**Escherichia coli ulaF (L-ribulose-5-phosphate 4-epimerase UlaF)**

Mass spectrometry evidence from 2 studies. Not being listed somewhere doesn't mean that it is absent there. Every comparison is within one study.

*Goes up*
• human serum vs RPMI medium, 2 h, in Escherichia coli clinical strain MS14384 cells: 12-fold (n=6)

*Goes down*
• K4M-derived strains (cnFDH) vs K4e parent (psFDH), during mevalonate production, in formatotrophic engineered Escherichia coli strains carrying a mevalonate pathway plasmid, grown on formate and glucose: 170-fold (n=4)
• K4M* strain vs K4e parental strain, during mevalonate production, in engineered formatotrophic Escherichia coli K4 strains carrying the mevalonate pathway plasmid: 140-fold (n=4)
• evolved K4Me2 vs K4e parental strain, during mevalonate production, in engineered formatotrophic Escherichia coli K4 strains carrying the mevalonate pathway plasmid: quantified only in K4e parent (n=4)
• K4M* strain vs K4e parental strain, in engineered formatotrophic Escherichia coli K4 strains: 37-fold (n=3)
• evolved K4Me1 vs K4e parental strain, in engineered formatotrophic Escherichia coli K4 strains: 23-fold (n=3)
• evolved K4Me2 vs K4e parental strain, in engineered formatotrophic Escherichia coli K4 strains: 36-fold (n=3)